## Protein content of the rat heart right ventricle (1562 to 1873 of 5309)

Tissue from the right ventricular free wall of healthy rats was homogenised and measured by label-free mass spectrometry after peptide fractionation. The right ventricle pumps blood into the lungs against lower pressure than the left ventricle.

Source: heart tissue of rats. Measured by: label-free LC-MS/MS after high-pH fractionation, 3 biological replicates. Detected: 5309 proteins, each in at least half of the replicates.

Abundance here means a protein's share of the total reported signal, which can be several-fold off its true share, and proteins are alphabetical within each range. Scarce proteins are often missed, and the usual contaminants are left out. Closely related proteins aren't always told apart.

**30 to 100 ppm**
mitochondrial amidoxime reducing component 2 ("SEPT2")
AP2 associated kinase 1 (Aak1)
adipogenesis associated, Mth938 domain containing (Aamdc)
abhydrolase domain containing 16A (Abhd16a)
ABRA C-terminal like (Abracl)
Adenosine deaminase (Ada)
aminoacyl tRNA synthetase complex-interacting multifunctional protein 2 (Aimp2)
aryl-hydrocarbon receptor-interacting protein (Aip)
A-kinase anchor protein 12 (Akap12)
A kinase (PRKA) anchor protein 6 (Akap6)
A kinase (PRKA) anchor protein 9 (Akap9)
aldehyde dehydrogenase 16 family, member A1 (Aldh16a1)
alpha-kinase 3 (Alpk3)
ankyrin repeat domain 1 (Ankrd1)
alanyl (membrane) aminopeptidase (Anpep)
adaptor-related protein complex 3, delta 1 subunit (Ap3d1)
Apoptotic protease-activating factor 1 (Apaf1)
apoptosis inhibitor 5 (Api5)
adaptor protein, phosphotyrosine interaction, PH domain and leucine zipper containing 1 (Appl1)
ArfGAP with RhoGAP domain, ankyrin repeat and PH domain 1 (Arap1)
Rho, GDP dissociation inhibitor (GDI) beta (Arhgdib)
armadillo repeat containing 1 (Armc1)
actin related protein 2/3 complex, subunit 5-like (Arpc5l)
atlastin GTPase 2 (Atl2)
Sodium/potassium-transporting ATPase subunit beta-3 (Atp1b3)
ATPase, H+ transporting, lysosomal V1 subunit H (Atp6v1h)
ataxin 2 (Atxn2)
Beta-2-microglobulin (B2m)
Bcl2-associated athanogene 2 (Bag2)
Barrier-to-autointegration factor (Banf1)
B-cell receptor-associated protein 31 (Bcap31)
bicaudal D homolog 2 (Drosophila) (Bicd2)
bolA family member 1 (Bola1)
bolA family member 3 (Bola3)
carbamoyl-phosphate synthetase 2, aspartate transcarbamylase, and dihydroorotase (Cad)
capping protein (actin filament) muscle Z-line, beta (Capzb)
cell cycle and apoptosis regulator 2 (Ccar2)
coiled-coil domain containing 58 (Ccdc58)
Cd48 molecule (Cd48)
Serine/threonine-protein kinase MRCK beta (Cdc42bpb)
CDP-diacylglycerol synthase (phosphatidate cytidylyltransferase) 2 (Cds2)
Protein CDV3 homolog (Cdv3)
Mitochondrial intermembrane space import and assembly protein 40 (Chchd4)
chromodomain helicase DNA binding protein 4 (Chd4)
chromatin accessibility complex 1 (Chrac1)
cytoplasmic linker associated protein 1 (Clasp1)
clathrin interactor 1 (Clint1)
COX assembly mitochondrial protein 1 (Cmc1)
calponin 3, acidic (Cnn3)
canopy FGF signaling regulator 2 (Cnpy2)
cytochrome C oxidase assembly factor 3 (Coa3)
CoA synthase (Coasy)
cordon-bleu WH2 repeat protein-like 1 (Cobll1)
coatomer protein complex, subunit beta 2 (beta prime) (Copb2)
Coronin-1A (Coro1a)
coronin, actin binding protein 1C (Coro1c)
Uncharacterized protein (Cox7a1)
Serine/threonine-protein phosphatase CPPED1 (Cpped1)
catenin (cadherin associated protein), alpha 3 (Ctnna3)
Dipeptidyl peptidase 1 (Ctsc)
cullin 2 (Cul2)
cullin 3 (Cul3)
Dephospho-CoA kinase domain-containing protein (Dcakd)
DEAD (Asp-Glu-Ala-Asp) box helicase 17 (Ddx17)
DnaJ homolog subfamily A member 1 (Dnaja1)
DnaJ (Hsp40) homolog, subfamily C, member 11 (Dnajc11)
DnaJ (Hsp40) homolog, subfamily C, member 19 (Dnajc19)
Dipeptidyl peptidase 2 (Dpp7)
developmentally regulated GTP binding protein 1 (Drg1)
Evolutionarily conserved signaling intermediate in Toll pathway, mitochondrial (Ecsit)
elongation factor Tu GTP binding domain containing 2 (Eftud2)
Eukaryotic translation initiation factor 3 subunit D (Eif3d)
eukaryotic translation initiation factor 3, subunit E (Eif3el1)
eukaryotic translation initiation factor 3, subunit F (Eif3f)
eukaryotic translation initiation factor 3, subunit G (Eif3g)
eukaryotic translation initiation factor 3, subunit I (Eif3i)
eukaryotic translation initiation factor 4E (Eif4e)
ER membrane protein complex subunit 1 (Emc1)
enolase 2, gamma, neuronal (Eno2)
glutamyl aminopeptidase (Enpep)
reactive oxygen species modulator 1 (ENSRNOG00000045555)
Protein Chmp4b (ENSRNOG00000046585)
Low-density lipoprotein receptor-related protein 2 (ENSRNOG00000047711)
Epoxide hydrolase 1 (Ephx1)
EPM2A (laforin) interacting protein 1 (Epm2aip1)
epidermal growth factor receptor pathway substrate 15-like 1 (Eps15l1)
ELKS/RAB6-interacting/CAST family member 1 (Erc1)
coagulation factor XII (Hageman factor) (F12)
family with sequence similarity 114, member A2 (Fam114a2)
family with sequence similarity 120B (Fam120b)
Fatty acid synthase (Fasn)
filamin binding LIM protein 1 (Fblim1)
fragile histidine triad (Fhit)
FAD-dependent oxidoreductase domain containing 1 (Foxred1)
furry homolog (Drosophila) (Fry)
FUN14 domain containing 2 (Fundc2)
frataxin (Fxn)
glucose-6-phosphate dehydrogenase (G6pd)
glycine amidinotransferase (L-arginine:glycine amidinotransferase) (Gatm)
guanylate binding protein 2, interferon-inducible (Gbp2)
Glutamate--cysteine ligase regulatory subunit (Gclm)
Glycine cleavage system H protein, mitochondrial (Gcsh)
glycerol kinase (Gk)
GNAS complex locus (Gnas)
guanine nucleotide binding protein (G protein), gamma 12 (Gng12)
glucosamine-6-phosphate deaminase 1 (Gnpda1)
golgin A4 (Golga4)
growth factor receptor bound protein 14 (Grb14)
growth factor receptor bound protein 2 (Grb2)
glutathione reductase (Gsr)
general transcription factor IIIC, polypeptide 4 (Gtf3c4)
HD domain containing 3 (Hddc3)
haloacid dehalogenase-like hydrolase domain containing 2 (Hdhd2)
HECT domain containing E3 ubiquitin protein ligase 1 (Hectd1)
HECT and RLD domain containing E3 ubiquitin protein ligase 4 (Herc4)
huntingtin interacting protein 1 related (Hip1r)
Heterogeneous nuclear ribonucleoprotein F (Hnrnpf)
Homer protein homolog 1 (Homer1)
isoamyl acetate-hydrolyzing esterase 1 homolog (S. cerevisiae) (Iah1)
intercellular adhesion molecule 2 (Icam2)
integrin, alpha 2B (Itga2b)
Integrin beta-3 (Itgb3)
karyopherin alpha 3 (Kpna3)
LanC lantibiotic synthetase component C-like 2 (bacterial) (Lancl2)
leucyl-tRNA synthetase (Lars)
leucyl-tRNA synthetase 2, mitochondrial (Lars2)
lymphocyte cytosolic protein 1 (Lcp1)
legumain (Lgmn)
Lipoyl synthase, mitochondrial (Lias)
lin-7 homolog C (C. elegans) (Lin7c)
lipase, hormone sensitive (Lipe)
Uncharacterized protein (LOC652956)
melanoma inhibitory activity family, member 3 (LOC683007)
LPS-responsive vesicle trafficking, beach and anchor containing (Lrba)
latent transforming growth factor beta binding protein 4 (Ltbp4)
Acyl-protein thioesterase 2 (Lypla2)
LYR motif containing 7 (Lyrm7)
leucine zipper and CTNNBIP1 domain containing (Lzic)
Microtubule-associated protein 1 light chain 3 alpha (Map1lc3a)
mitogen activated protein kinase kinase 2 (Map2k2)
dual specificity mitogen-activated protein kinase kinase 3-like (Map2k3)
mitogen activated protein kinase kinase 4 (Map2k4)
sterile alpha motif and leucine zipper containing kinase AZK (Map3k20)
MAP7 domain containing 1 (Map7d1)
muscleblind-like splicing regulator 1 (Mbnl1)
Cell surface glycoprotein MUC18 (Mcam)
Malignant T-cell-amplified sequence 1 (Mcts1)
magnesium-dependent phosphatase 1 (Mdp1)
methionyl aminopeptidase 1 (Metap1)
methionyl aminopeptidase 2 (Metap2)
mitochondrial fission factor (Mff)
microsomal glutathione S-transferase 3 (Mgst3)
methylmalonic aciduria (cobalamin deficiency) cblA type (Mmaa)
methylmalonic aciduria (cobalamin deficiency) cblB type (Mmab)
MAGUK p55 subfamily member 7 (Mpp7)
Methylthioribose-1-phosphate isomerase (Mri1)
mitochondrial ribosomal protein L11 (mrpl11)
mitochondrial ribosomal protein L14 (Mrpl14)
mitochondrial ribosomal protein L15 (Mrpl15)
Large ribosomal subunit protein uL2m (Mrpl2)
mitochondrial ribosomal protein L22 (Mrpl22)
Large ribosomal subunit protein uL24m (Mrpl24)
mitochondrial ribosomal protein L28 (Mrpl28)
Large ribosomal subunit protein mL38 (Mrpl38)
mitochondrial ribosomal protein L41 (Mrpl41)
mitochondrial ribosomal protein L44 (Mrpl44)
Large ribosomal subunit protein mL46 (Mrpl46)
mitochondrial ribosomal protein L47 (Mrpl47)
mitochondrial ribosomal protein L50 (Mrpl50)
mitochondrial ribosomal protein L53 (Mrpl53)
immature colon carcinoma transcript 1 (Mrpl58)
mitochondrial ribosomal protein L9 (mrpl9)
mitochondrial ribosomal protein S2 (Mrps2)
mitochondrial ribosomal protein S23 (Mrps23)
Small ribosomal subunit protein mS25 (Mrps25)
mitochondrial ribosomal protein S30 (Mrps30)
mitochondrial ribosomal protein S34 (Mrps34)
Small ribosomal subunit protein uS7m (Mrps7)
mitochondrial ribosomal protein S9 (Mrps9)
methionine sulfoxide reductase A (Msra)
Myotubularin (Mtm1)
myotrophin (Mtpn)
NEDD8 activating enzyme E1 subunit 1 (Nae1)
nicotinate phosphoribosyltransferase domain containing 1 (Naprt)
asparaginyl-tRNA synthetase (Nars)
NADH dehydrogenase (ubiquinone) complex I, assembly factor 1 (Ndufaf1)
NADH dehydrogenase [ubiquinone] 1 alpha subcomplex assembly factor 3 (Ndufaf3)
NADH dehydrogenase (ubiquinone) complex I, assembly factor 6 (Ndufaf6)
NADH dehydrogenase (ubiquinone) complex I, assembly factor 7 (Ndufaf7)
Ubiquitin-like protein NEDD8 (Nedd8)
Neudesin (Nenf)
nitrilase 1 (Nit1)
NME/NM23 nucleoside diphosphate kinase 1 (Nme1)
nardilysin 1 (Nrdc)
5-nucleotidase, cytosolic II (Nt5c2)
5 nucleotidase, ecto (Nt5e)
oxysterol binding protein-like 1A (Osbpl1a)
oxidation resistance 1 (Oxr1)
poly(rC) binding protein 4 (Pcbp4)
prenylcysteine oxidase 1 (Pcyox1)
28 kDa heat- and acid-stable phosphoprotein (Pdap1)
phosphodiesterase 5A, cGMP-specific (Pde5a)
Prefoldin subunit 2 (Pfdn2)
prefoldin subunit 5 (Pfdn5)
Membrane-associated progesterone receptor component 2 (Pgrmc2)
phosphatidylinositol binding clathrin assembly protein (Picalm)
Phosphatidylinositol transfer protein beta isoform (Pitpnb)
Plakophilin-2 (Pkp2)
popeye domain containing 2 (Popdc2)
Amidophosphoribosyltransferase (Ppat)
Protein phosphatase inhibitor 2 (Ppp1r2)
protein phosphatase 1, regulatory subunit 3D (Ppp1r3d)
proline rich basic protein 1 (Prob1)
pre-mRNA processing factor 8 (Prpf8)
proteasome (prosome, macropain) 26S subunit, non-ATPase, 9 (Psmd9)
N-acetyltaurine hydrolase (Pter)
prostaglandin F2 receptor inhibitor (Ptgfrn)
prostaglandin I2 (prostacyclin) synthase (Ptgis)
purine rich element binding protein B (Purb)
peroxidasin homolog (Drosophila) (Pxdn)
peroxisomal biogenesis factor 19-like (PxF)
paxillin (Pxn)
pyrroline-5-carboxylate reductase-like (Pycrl)
RAB11 family interacting protein 5 (class I) (Rab11fip5)
RAB12, member RAS oncogene family (Rab12)
RNA-binding protein with multiple splicing (Rbpms)
reticulocalbin 1, EF-hand calcium binding domain (Rcn1)
retinol dehydrogenase 13 (all-trans/9-cis) (Rdh13)
similar to Hypothetical protein MGC31278 (RGD1564420)
ras homolog family member G (Rhog)
heat-responsive protein 12 (Rida)
ring finger protein 114 (Rnf114)
ring finger protein 123 (Rnf123)
ribosomal protein L35 (Rpl35)
ribosomal protein L37a (Rpl37a)
Small ribosomal subunit protein uS19 (Rps15)
ribosomal protein S23 (Rps23)
ribosomal protein S6 kinase polypeptide 3 (Rps6ka3)
Ras-related associated with diabetes (Rrad)
RuvB-like AAA ATPase 1 (Ruvbl1)
sacsin molecular chaperone (Sacs)
Shwachman-Bodian-Diamond syndrome (Sbds)
short chain dehydrogenase/reductase family 39U, member 1 (Sdr39u1)
SEC13 homolog (S. cerevisiae) (Sec13)
Vesicle-trafficking protein SEC22b (Sec22b)
SEC24 family member D (Sec24d)
splicing factor 3b, subunit 1 (Sf3b1)
splicing factor 3b, subunit 2 (Sf3b2)
splicing factor 3b, subunit 3 (Sf3b3)
SH3-domain GRB2-like endophilin B2 (Sh3glb2)
sirtuin 2 (Sirt2)
solute carrier family 44 (choline transporter), member 2 (Slc44a2)
STE20-like kinase (Slk)
structural maintenance of chromosomes 1A (Smc1a)
small nuclear ribonucleoprotein D1 (Snrpd1)
small nuclear ribonucleoprotein D2 polypeptide (Snrpd2)
sorting nexin family member 27 (Snx27)
spermatogenesis associated 5 (Spata5)
SPHK1 interactor, AKAP domain containing (Sphkap)
sulfide quinone reductase-like (yeast) (Sqrdl)
signal recognition particle 72 kDa protein-like (Srp72)
serine/arginine-rich splicing factor 1 (Srsf1)
serine/arginine-rich splicing factor 3-like (Srsf3)
signal transducer and activator of transcription 5B (Stat5b)
Metalloreductase STEAP4 (Steap4)
serine threonine kinase 39 (Stk39)
E3 ubiquitin-protein ligase CHIP (Stub1)
Syntaxin-12 (Stx12)
syntaxin binding protein 3 (Stxbp3)
small ubiquitin-like modifier 3 (Sumo3)
suppressor of Ty 5 homolog (S. cerevisiae) (Supt5h)
suppressor of var1, 3-like 1 (S. cerevisiae) (Supv3l1)
sushi domain containing 2 (Susd2)
Synaptojanin-2-binding protein (Synj2bp)
Translational activator of cytochrome c oxidase 1 (Taco1)
Threonine--tRNA ligase 1, cytoplasmic (Tars1)
trans-2,3-enoyl-CoA reductase-like (Tecrl)
protein TFG-like (Tfg)
Acyl-coenzyme A thioesterase THEM4 (Them4)
Protein THEM6 (Them6)
threonine synthase-like 2 (S. cerevisiae) (Thnsl2)
transmembrane emp24-like trafficking protein 10 (yeast) (Tmed10)
Transmembrane protein 11, mitochondrial (Tmem11)
Transmembrane protein 126A (Tmem126a)
thioredoxin-related transmembrane protein 4 (Tmx4)
transportin 1 (Tnpo1)
tenascin XB (Tnxb)
Toll-interacting protein (Tollip)
translocase of outer mitochondrial membrane 22 homolog (yeast) (Tomm22)
translocase of outer mitochondrial membrane 40 homolog (yeast) (Tomm40)
Tropomyosin beta chain (Tpm2)
tripeptidyl peptidase I (Tpp1)
TraB domain containing (Trabd)
Tripartite motif-containing protein 54 (Trim54)
Elongation factor Ts, mitochondrial (Tsfm)
tumor susceptibility 101 (Tsg101)
tubulin, beta 1 class VI (Tubb1)
U2 small nuclear RNA auxiliary factor 2 (U2af2)
ubiquitin-like modifier activating enzyme 3 (Uba3)
ubiquitin-like modifier activating enzyme 6 (Uba6)
Ubiquitin-associated domain-containing protein 1 (Ubac1)
ubiquitin associated protein 2-like (Ubap2l)
ubiquitin-conjugating enzyme E2K (Ube2k)
ubiquitin fusion degradation 1 like (yeast) (Ufd1l)
ubiquitin-fold modifier 1 (Ufm1)
ubiquinol-cytochrome c reductase complex assembly factor 2 (Uqcc2)
uroporphyrinogen decarboxylase (Urod)
ubiquitin specific peptidase 7 (herpes virus-associated) (Usp7)
vasodilator-stimulated phosphoprotein (Vasp)
vacuolar protein sorting 36 homolog (S. cerevisiae) (Vps36)
Vacuolar protein sorting-associated protein 45 (Vps45)
tyrosyl-tRNA synthetase 2 (mitochondrial) (Yars2)